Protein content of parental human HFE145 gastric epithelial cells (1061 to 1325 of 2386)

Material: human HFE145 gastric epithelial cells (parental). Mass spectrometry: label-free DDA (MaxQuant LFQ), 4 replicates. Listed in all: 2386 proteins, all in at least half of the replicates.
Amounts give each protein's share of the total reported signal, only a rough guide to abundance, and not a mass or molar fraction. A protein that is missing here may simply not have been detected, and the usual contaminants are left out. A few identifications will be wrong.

Rank	Gene name	Protein	Amount (ppm)
1061	PPP1R13L	RelA-associated inhibitor	110
1062	MYL1/MYL3	Myosin light chain 1/3, skeletal muscle isoform	110
1063	FAM120A	Constitutive coactivator of PPAR-gamma-like protein 1	110
1064	NUP214	Nuclear pore complex protein Nup214	110
1065	SEC16A	Protein transport protein Sec16A	110
1066	CSNK2A1/CSNK2A3	Casein kinase II subunit alpha	110
1067	TMEM14C	Transmembrane protein 14C	110
1068	ELAVL1	ELAV-like protein 1	110
1069	ESYT2	Extended synaptotagmin-2	110
1070	ZC3HAV1	Zinc finger CCCH-type antiviral protein 1	110
1071	ABCF2	ATP-binding cassette sub-family F member 2	110
1072	RAB1B	Ras-related protein Rab-1B	110
1073	SCAMP1	Secretory carrier-associated membrane protein 1	110
1074	ALDH7A1	Alpha-aminoadipic semialdehyde dehydrogenase	110
1075	TRIP6	Thyroid receptor-interacting protein 6	110
1076	ERGIC2	Endoplasmic reticulum-Golgi intermediate compartment protein 2	110
1077	SRP9	Signal recognition particle 9 kDa protein	110
1078	SCFD1	Sec1 family domain-containing protein 1	110
1079	TMEM205	Transmembrane protein 205	110
1080	AARS1	Alanine--tRNA ligase, cytoplasmic	110
1081	SFPQ	Splicing factor, proline- and glutamine-rich	110
1082	BTF3L4	Transcription factor BTF3 homolog 4	110
1083	MRPL15	Large ribosomal subunit protein uL15m	110
1084	SUPT16H	FACT complex subunit SPT16	110
1085	NDUFV1	NADH dehydrogenase [ubiquinone] flavoprotein 1, mitochondrial	110
1086	FHOD1	FH1/FH2 domain-containing protein 1	110
1087	FLII	Protein flightless-1 homolog	110
1088	ARPC5	Actin-related protein 2/3 complex subunit 5	100
1089	NDUFA5	NADH dehydrogenase [ubiquinone] 1 alpha subcomplex subunit 5	100
1090	CLIP1	CAP-Gly domain-containing linker protein 1	100
1091	SNX9	Sorting nexin-9	100
1092	TRIP13	Pachytene checkpoint protein 2 homolog	100
1093	MYO1E	Unconventional myosin-Ie	100
1094	KPNA3	Importin subunit alpha-4	100
1095	COX7A2L	Cytochrome c oxidase subunit 7A2-like, mitochondrial	100
1096	PGLS	6-phosphogluconolactonase	100
1097	PREB	Guanine nucleotide-exchange factor SEC12	100
1098	BAIAP2	BAR/IMD domain-containing adapter protein 2	100
1099	BOLA2	BolA-like protein 2	100
1100	ATAD1	Outer mitochondrial transmembrane helix translocase	100
1101	PSMD13	26S proteasome non-ATPase regulatory subunit 13	100
1102	DNAJC3	DnaJ homolog subfamily C member 3	100
1103	RANBP2	E3 SUMO-protein ligase RanBP2	100
1104	MTCH1	Mitochondrial carrier homolog 1	100
1105	TMEM165	Putative divalent cation/proton antiporter TMEM165	100
1106	UQCRQ	Cytochrome b-c1 complex subunit 8	100
1107	MIF	Macrophage migration inhibitory factor	100
1108	LRRC17	Leucine-rich repeat-containing protein 17	100
1109	NDUFS1	NADH-ubiquinone oxidoreductase 75 kDa subunit, mitochondrial	100
1110	ITGB5	Integrin beta-5	100
1111	RETSAT	All-trans-retinol 13,14-reductase	100
1112	UFD1	Ubiquitin recognition factor in ER-associated degradation protein 1	100
1113	PYGB	Glycogen phosphorylase, brain form	100
1114	VPS4B	Vacuolar protein sorting-associated protein 4B	100
1115	PSMD7	26S proteasome non-ATPase regulatory subunit 7	100
1116	PSMA1	Proteasome subunit alpha type-1	100
1117	ITCH	E3 ubiquitin-protein ligase Itchy homolog	100
1118	PSME3	Proteasome activator complex subunit 3	100
1119	JPT2	Jupiter microtubule associated homolog 2	100
1120	ARHGEF1	Rho guanine nucleotide exchange factor 1	100
1121	RRM2	Ribonucleoside-diphosphate reductase subunit M2	100
1122	ACAA2	3-ketoacyl-CoA thiolase, mitochondrial	99
1123	RPL19	Large ribosomal subunit protein eL19	99
1124	KLC1	Kinesin light chain 1	99
1125	DBNL	Drebrin-like protein	99
1126	CSNK1G3/CSNK1G2	Casein kinase I isoform gamma-3	99
1127	CNTNAP1	Contactin-associated protein 1	99
1128	TNS3	Tensin-3	99
1129	LRRC47	Leucine-rich repeat-containing protein 47	98
1130	TMED2	Transmembrane emp24 domain-containing protein 2	98
1131	CSRP2	Cysteine and glycine-rich protein 2	98
1132	CSDE1	Cold shock domain-containing protein E1	98
1133	ARF5	ADP-ribosylation factor 5	98
1134	FUBP3	Far upstream element-binding protein 3	98
1135	CHORDC1	Cysteine and histidine-rich domain-containing protein 1	97
1136	CLPTM1	Putative lipid scramblase CLPTM1	97
1137	TBC1D15	TBC1 domain family member 15	97
1138	MAP2K2	Dual specificity mitogen-activated protein kinase kinase 2	97
1139	PI4KA	Phosphatidylinositol 4-kinase alpha	97
1140	HNRNPL	Heterogeneous nuclear ribonucleoprotein L	96
1141	SLC27A4	Long-chain fatty acid transport protein 4	96
1142	MAP1LC3B/MAP1LC3B2	Microtubule-associated protein 1 light chain 3 beta	96
1143	IPO9	Importin-9	96
1144	JAK1	Tyrosine-protein kinase JAK1	95
1145	SEC61G	Protein transport protein Sec61 subunit gamma	95
1146	UBE2C	Ubiquitin-conjugating enzyme E2 C	95
1147	AIMP1	Aminoacyl tRNA synthase complex-interacting multifunctional protein 1	95
1148	MFGE8	Lactadherin	95
1149	PSMA6	Proteasome subunit alpha type-6	95
1150	FAR1	Fatty acyl-CoA reductase 1	94
1151	ABI1	Abl interactor 1	94
1152	PRPF19	Pre-mRNA-processing factor 19	94
1153	H2AC14/H2AC12/H2AJ/…	Histone H2A type 1-J	94
1154	MFF	Mitochondrial fission factor	94
1155	TAP2	Antigen peptide transporter 2	94
1156	PRKCA	Protein kinase C alpha type	94
1157	LAP3	Cytosol aminopeptidase	94
1158	TAOK1	Serine/threonine-protein kinase TAO1	94
1159	SDF2L1	Stromal cell-derived factor 2-like protein 1	93
1160	DHCR7	7-dehydrocholesterol reductase	93
1161	FAM162A	Protein FAM162A	93
1162	BAX	Apoptosis regulator BAX	93
1163	SEC11A	Signal peptidase complex catalytic subunit SEC11A	93
1164	PROCR	Endothelial protein C receptor	93
1165	TXN	Thioredoxin	92
1166	EIF3K	Eukaryotic translation initiation factor 3 subunit K	92
1167	PDCD6	Programmed cell death protein 6	92
1168	SNRPD1	Small nuclear ribonucleoprotein Sm D1	92
1169	STX5	Syntaxin-5	92
1170	NDUFS6	NADH dehydrogenase [ubiquinone] iron-sulfur protein 6, mitochondrial	92
1171	ALG1	Chitobiosyldiphosphodolichol beta-mannosyltransferase	92
1172	PSMD4	26S proteasome non-ATPase regulatory subunit 4	92
1173	YME1L1	ATP-dependent zinc metalloprotease YME1L1	91
1174	TRIOBP	TRIO and F-actin-binding protein	91
1175	LEMD3	Inner nuclear membrane protein Man1	91
1176	ADGRE5	Adhesion G protein-coupled receptor E5	91
1177	COX5A	Cytochrome c oxidase subunit 5A, mitochondrial	91
1178	TMTC3	Protein O-mannosyl-transferase TMTC3	91
1179	AXL	Tyrosine-protein kinase receptor UFO	90
1180	TGFBI	Transforming growth factor-beta-induced protein ig-h3	90
1181	ARFGAP1	ADP-ribosylation factor GTPase-activating protein 1	90
1182	G3BP2	Ras GTPase-activating protein-binding protein 2	90
1183	NDUFB9	NADH dehydrogenase [ubiquinone] 1 beta subcomplex subunit 9	90
1184	ARL1	ADP-ribosylation factor-like protein 1	90
1185	PSMC1	26S proteasome regulatory subunit 4	90
1186	EXOC7	Exocyst complex component 7	90
1187	DCTN2	Dynactin subunit 2	90
1188	ETFA	Electron transfer flavoprotein subunit alpha, mitochondrial	89
1189	NDUFA8	NADH dehydrogenase [ubiquinone] 1 alpha subcomplex subunit 8	89
1190	ARFGAP3	ADP-ribosylation factor GTPase-activating protein 3	89
1191	HERC4	Probable E3 ubiquitin-protein ligase HERC4	89
1192	DLST	Dihydrolipoyllysine-residue succinyltransferase component of 2-oxoglutarate dehydrogenase complex, mitochondrial	89
1193	COPS2	COP9 signalosome complex subunit 2	88
1194	RAB5B	Ras-related protein Rab-5B	88
1195	FKBP8	Peptidyl-prolyl cis-trans isomerase FKBP8	88
1196	ADD3	Gamma-adducin	88
1197	SLK	STE20-like serine/threonine-protein kinase	88
1198	NDUFA10	NADH dehydrogenase [ubiquinone] 1 alpha subcomplex subunit 10, mitochondrial	88
1199	AFAP1	Actin filament-associated protein 1	88
1200	SRP14	Signal recognition particle 14 kDa protein	87
1201	PACS1	Phosphofurin acidic cluster sorting protein 1	87
1202	H2AZ2/H2AZ1	Histone H2A.V	87
1203	PRCP	Lysosomal Pro-X carboxypeptidase	87
1204	ANKFY1	Rabankyrin-5	87
1205	SLC29A1	Equilibrative nucleoside transporter 1	87
1206	ADD1	Alpha-adducin	87
1207	FAP	Prolyl endopeptidase FAP	87
1208	OSBP	Oxysterol-binding protein 1	86
1209	SNX17	Sorting nexin-17	86
1210	PPP2R5D	Serine/threonine-protein phosphatase 2A 56 kDa regulatory subunit delta isoform	86
1211	LGALS8	Galectin-8	86
1212	ACO2	Aconitate hydratase, mitochondrial	86
1213	CAMK2G	Calcium/calmodulin-dependent protein kinase type II subunit gamma	86
1214	MMGT1	ER membrane protein complex subunit 5	86
1215	AP2A2	AP-2 complex subunit alpha-2	86
1216	PSMD1	26S proteasome non-ATPase regulatory subunit 1	86
1217	EMC3	ER membrane protein complex subunit 3	86
1218	FADS2	Acyl-CoA 6-desaturase	85
1219	RAP2C	Ras-related protein Rap-2c	85
1220	SNX5	Sorting nexin-5	85
1221	SCYL2	SCY1-like protein 2	85
1222	DERL2	Derlin-2	85
1223	SARS1	Serine--tRNA ligase, cytoplasmic	85
1224	SUGT1	Protein SGT1 homolog	85
1225	LOC400499	Vitellogenin domain-containing protein	85
1226	LARP1	La-related protein 1	85
1227	CDCP1	CUB domain-containing protein 1	85
1228	MAGED2	Melanoma-associated antigen D2	85
1229	ATP6V1G1	V-type proton ATPase subunit G 1	85
1230	MCU	Calcium uniporter protein, mitochondrial	85
1231	DNAJB11	DnaJ homolog subfamily B member 11	85
1232	PFDN6	Prefoldin subunit 6	85
1233	VPS4A	Vacuolar protein sorting-associated protein 4A	85
1234	LSM12	Protein LSM12	85
1235	TIMM50	Mitochondrial import inner membrane translocase subunit TIM50	84
1236	NDUFA12	NADH dehydrogenase [ubiquinone] 1 alpha subcomplex subunit 12	84
1237	AUP1	Lipid droplet-regulating VLDL assembly factor AUP1	84
1238	TM9SF4	Transmembrane 9 superfamily member 4	84
1239	PDHB	Pyruvate dehydrogenase E1 component subunit beta, mitochondrial	84
1240	API5	Apoptosis inhibitor 5	84
1241	PTPN11	Tyrosine-protein phosphatase non-receptor type 11	84
1242	SERPINB2	Plasminogen activator inhibitor 2	83
1243	EIF4A2	Eukaryotic initiation factor 4A-II	83
1244	ACOT7	Cytosolic acyl coenzyme A thioester hydrolase	83
1245	FMC1/LUC7L2	Protein FMC1 homolog	83
1246	FXR2	RNA-binding protein FXR2	83
1247	PAWR	PRKC apoptosis WT1 regulator protein	83
1248	PSMB1	Proteasome subunit beta type-1	83
1249	DNAJC5	DnaJ homolog subfamily C member 5	82
1250	IQGAP3	Ras GTPase-activating-like protein IQGAP3	82
1251	OGDH	2-oxoglutarate dehydrogenase complex component E1	82
1252	DLAT	Dihydrolipoyllysine-residue acetyltransferase component of pyruvate dehydrogenase complex, mitochondrial	82
1253	GARS1	Glycine--tRNA ligase	82
1254	ANO6	Anoctamin-6	82
1255	GIPC1	PDZ domain-containing protein GIPC1	82
1256	ECI2	Enoyl-CoA delta isomerase 2	81
1257	DYNLT1	Dynein light chain Tctex-type 1	81
1258	HEXA	Beta-hexosaminidase subunit alpha	81
1259	PRPS2	Ribose-phosphate pyrophosphokinase 2	81
1260	LRRC40	Leucine-rich repeat-containing protein 40	80
1261	SDCBP	Syntenin-1	80
1262	ADAM10	Disintegrin and metalloproteinase domain-containing protein 10	80
1263	VTA1	Vacuolar protein sorting-associated protein VTA1 homolog	80
1264	MTX1	Metaxin-1	80
1265	COPG2	Coatomer subunit gamma-2	80
1266	NUP155	Nuclear pore complex protein Nup155	80
1267	SUMF2	Inactive C-alpha-formylglycine-generating enzyme 2	80
1268	LAMTOR3	Ragulator complex protein LAMTOR3	80
1269	STIM1	Stromal interaction molecule 1	80
1270	STX12	Syntaxin-12	80
1271	AIP	AH receptor-interacting protein	80
1272	PSMA5	Proteasome subunit alpha type-5	80
1273	SLIRP	SRA stem-loop-interacting RNA-binding protein, mitochondrial	79
1274	MYDGF	Myeloid-derived growth factor	79
1275	DERL1	Derlin-1	79
1276	NIBAN1	Protein Niban 1	79
1277	COL3A1	Collagen alpha-1(III) chain	79
1278	AGK	Acylglycerol kinase, mitochondrial	79
1279	SCAMP2	Secretory carrier-associated membrane protein 2	79
1280	YBX3	Y-box-binding protein 3	79
1281	JAM3	Junctional adhesion molecule C	79
1282	TXNRD1	Thioredoxin reductase 1, cytoplasmic	78
1283	PSMA4	Proteasome subunit alpha type-4	78
1284	UBXN1	UBX domain-containing protein 1	78
1285	SPART	Spartin	78
1286	CBX3	Chromobox protein homolog 3	78
1287	PARP1	Poly [ADP-ribose] polymerase 1	77
1288	TOR1AIP1	Torsin-1A-interacting protein 1	77
1289	GSPT1	Eukaryotic peptide chain release factor GTP-binding subunit ERF3A	77
1290	PSMC5	26S proteasome regulatory subunit 8	77
1291	LPCAT3	Lysophospholipid acyltransferase 5	77
1292	FBL	rRNA 2'-O-methyltransferase fibrillarin	77
1293	STAM	Signal transducing adapter molecule 1	77
1294	CEP170	Centrosomal protein of 170 kDa	77
1295	ATXN10	Ataxin-10	76
1296	FKBP15	FK506-binding protein 15	76
1297	RCN2	Reticulocalbin-2	76
1298	DHX15	ATP-dependent RNA helicase DHX15	75
1299	BID	BH3-interacting domain death agonist	75
1300	PBXIP1	Pre-B-cell leukemia transcription factor-interacting protein 1	75
1301	PSMC3	26S proteasome regulatory subunit 6A	75
1302	SCFD2	Sec1 family domain-containing protein 2	75
1303	STK10	Serine/threonine-protein kinase 10	75
1304	RHOC	Rho-related GTP-binding protein RhoC	75
1305	PTP4A1	Protein tyrosine phosphatase type IVA 1	75
1306	PDXDC1	Pyridoxal-dependent decarboxylase domain-containing protein 1	75
1307	EPB41L1	Band 4.1-like protein 1	75
1308	BAG6	Large proline-rich protein BAG6	75
1309	TRIP10	Cdc42-interacting protein 4	75
1310	APOO	MICOS complex subunit MIC26	75
1311	RBM39	RNA-binding protein 39	74
1312	PXN	Paxillin	74
1313	FIS1	Mitochondrial fission 1 protein	74
1314	TARS1	Threonine--tRNA ligase 1, cytoplasmic	74
1315	YES1	Tyrosine-protein kinase Yes	74
1316	SCD	Stearoyl-CoA desaturase	74
1317	ELOVL5	Very long chain fatty acid elongase 5	74
1318	RIPK1	Receptor-interacting serine/threonine-protein kinase 1	74
1319	EIF4E	Eukaryotic translation initiation factor 4E	74
1320	GOLGB1	Golgin subfamily B member 1	74
1321	PDHA1	Pyruvate dehydrogenase E1 component subunit alpha, somatic form, mitochondrial	74
1322	TAPBP	Tapasin	74
1323	SLC44A1	Choline transporter-like protein 1	74
1324	DYNLRB1/DYNLRB2	Dynein light chain roadblock-type 1	74
1325	IPO4	Importin-4	73